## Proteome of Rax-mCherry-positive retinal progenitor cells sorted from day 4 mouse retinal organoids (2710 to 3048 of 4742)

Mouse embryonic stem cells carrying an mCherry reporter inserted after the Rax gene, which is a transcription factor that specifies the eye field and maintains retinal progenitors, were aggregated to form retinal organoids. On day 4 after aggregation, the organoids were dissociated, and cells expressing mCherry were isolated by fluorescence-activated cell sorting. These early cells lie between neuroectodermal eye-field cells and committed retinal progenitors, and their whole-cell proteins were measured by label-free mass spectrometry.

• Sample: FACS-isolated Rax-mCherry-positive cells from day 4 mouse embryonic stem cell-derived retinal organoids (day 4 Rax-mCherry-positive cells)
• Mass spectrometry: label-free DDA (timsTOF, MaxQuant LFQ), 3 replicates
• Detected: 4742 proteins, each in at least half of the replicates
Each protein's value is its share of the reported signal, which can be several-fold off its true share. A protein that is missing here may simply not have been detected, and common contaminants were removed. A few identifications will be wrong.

gene	share (ppm)
Uqcc2	26
Zfp869	26
Sun1	26
Tuba4a	26
Klc2	26
Ppm1f	26
Atp2b1	26
Meaf6	26
Mrps34	26
Lamc1	26
Pycr1	26
Adissp	26
UBE2E1	26
Ctdspl2	26
Kin	26
Knstrn	26
Ncapd3	26
Vrk2	26
Ktn1	26
Sp3	26
Pole3	26
Sel1l	26
Mrpl13	26
Ctu2	26
Ubr2	25
Qtrt2	25
Bid	25
Gba1	25
Timm17a	25
Pfdn6	25
Cbll1	25
Eya3	25
Mcm3ap	25
Nemf	25
Atp5me	25
Mkln1	25
Rhog	25
Rprd2	25
Dvl2	25
Fbxl18	25
Haus6	25
Itch	25
Abi1	25
Zscan21	25
Lyplal1	25
Gja1	25
Coa3	25
Ppp3cb	25
Mrps18b	25
Naga	25
Ints11	25
Nsmce1	25
Dnttip2	25
Zkscan3	25
Pcm1	25
Fut11	25
Atxn7l3b	25
Rangrf	25
Exoc4	25
Agk	25
Ttc4	25
Ckap2	25
Tmx1	25
Bub1b	25
Nkrf	25
Ngdn	25
Mrpl10	25
Nme4	25
Mdk	25
Gak	25
Dnaaf5	25
Tbce	25
Polr1f	24
Ldlr	24
Lage3	24
Efhd2	24
Rbm15b	24
Ldah	24
Chp1	24
Arl6	24
Srp14	24
Ttc9c	24
Srgap2	24
Map3k4	24
Atl2	24
Stt3b	24
Vezf1	24
Mettl13	24
Gnl1	24
Suv39h2	24
Chtf18	24
Haus4	24
Czib	24
Psmf1	24
Hdac3	24
Stxbp1	24
Psmg2	24
Emc7	24
Mga	24
Hexim1	24
Smc1a	24
Abcf3	24
Cox5b	24
Pecr	24
Utp3	24
Tead1	24
Cbr3	24
Sqstm1	24
Usp8	24
Larp4b	24
Bcl10	24
Bpnt2	24
Orc5	24
Chlsn	24
Fsaf1	24
Atad5	24
Casp6	23
Tpm3	23
Cxxc1	23
Mlh1	23
Eif4g3	23
Ttc1	23
Znf629	23
Ascc3	23
Polr1g	23
Pik3r4	23
Gnl3l	23
Fkbp10	23
Prkacb	23
Snap23	23
Prpf40a	23
Tlk1	23
Dhx33	23
Ecsit	23
Ate1	23
N4bp1	23
Ing5	23
Hgh1	23
Babam1	23
Htt	23
Cox6c	23
Commd8	23
Rwdd4	23
Tmem11	23
Mcat	23
Anln	23
Qtrt1	23
Ndufa6	23
Timm13	23
Rimoc1	23
Cdc20	23
Minpp1	23
Timm29	23
Clasp2	23
Atg7	23
Psmg3	23
Urb2	23
Macf1	23
Apip	23
Sptlc1	23
Naa30	23
Fam169a	23
Actr5	22
Nsmce4a	22
Rab3gap2	22
Myo18a	22
Pcgf6	22
Ddrgk1	22
Commd1	22
Pml	22
Smn1	22
Gemin6	22
Ift22	22
Nudt12	22
Polb	22
Rpp40	22
Ephb2/Ephb1	22
P3h1	22
Dera	22
Pip4k2b	22
Gnpnat1	22
Fxn	22
Commd3	22
Dip2b	22
Kif23	22
Ing4	22
Rtf2	22
Napg	22
Ndufb4	22
Mtpap	22
Ndufb6	22
Zfp37	22
Dhx40	22
Pex14	22
Pald1	22
Tasor	22
Marchf5	22
Smarcad1	22
Qser1	22
Mrpl24	22
Slc38a2	22
Pisd	22
Cwc15	21
Tmed4	21
Kdm5b	21
Rptor	21
Taf9/Taf9b	21
Vps36	21
Hsdl1	21
Epdr1	21
Mipep	21
Taf5	21
Poglut1	21
Sox9	21
Actr10	21
Mob1a/Mob1b	21
Pias4	21
Dph6	21
Fads1	21
Supt4h1a/Supt4h1b	21
Mrpl14	21
DSCC1	21
Hax1	21
Sall3	21
Polr3e	21
Srsf6	21
Phf10	21
Acot13	21
Crlf3	21
Ung	21
Lsm1	21
Mrpl40	21
Tjap1	21
Plin2	21
Podxl	21
Baz2a	21
Tor1aip2	21
Hexb	21
Aar2	21
Mpdz	21
Timm9	21
Golph3l	21
Yy1	21
Uqcc1	21
Atl3	21
Dhx37	21
Znf451	21
Ap2s1	21
Ddx10	21
Taf5l	20
Npepl1	20
Pigk	20
Actr8	20
Cirbp	20
Taf10	20
Snip1	20
Rap1a	20
Tk1	20
Get4	20
Med1	20
Gltp	20
Timm17b	20
Pam16	20
Ampd2	20
Morc2a	20
Ndufa2	20
Renbp	20
Pdp2	20
Bms1	20
Creld2	20
Nptn	20
Khdc4	20
Mphosph6	20
Ncstn	20
Ovca2	20
Haus5	20
Lhpp	20
Med18	20
Dennd6a	20
Dnttip1	20
Cog7	20
Alkbh5	20
Limd1	20
Rab9a	20
Nes	20
Ccdc22	20
Ddx19b	20
Polr3c	20
Eef1akmt4/Eef1akmt4-Ece2	20
Taf6	20
Med24	20
Chek2	20
Wdr11	20
Rbfox2	20
Lima1	20
Fiz1	20
Slc16a3	19
Prrc2b	19
Dbt	19
Sephs2	19
Chmp6	19
Eno3	19
Pcyox1l	19
Mrpl58	19
Lman2l	19
Chrac1	19
Lancl1	19
Yes1	19
Men1	19
Mia3	19
Pdzd11	19
Mrpl21	19
Mvb12a	19
Fam114a2	19
Mtr	19
Prxl2a	19
Rbm45	19
Pgap1	19
Zfp871	19
Spcs3	19
Mrps16	19
Med15	19
Znf22	19
Elp4	19
Inppl1	19
Stn1	19
Gstz1	19
Tcf12	19
Nol8	19
Tab1	19
Slc25a24	19
Glul	19
Psrc1	19
Pkn2	19
Tmem214	19
Wdr55	19
Selenon	19
Wdr43	19
Mnd1	19